# LMNTD1, Lamin tail domain containing 1, Sus scrofa

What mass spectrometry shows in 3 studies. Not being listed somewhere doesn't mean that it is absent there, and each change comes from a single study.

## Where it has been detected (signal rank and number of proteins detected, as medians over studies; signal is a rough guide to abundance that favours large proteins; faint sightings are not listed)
- pancreatic ductal organoids: rank 1200 of 8300 (1 study)
- sperm: rank 1100 of 1800 (1 study)
- sperm: rank 1200 of 1700 (1 study)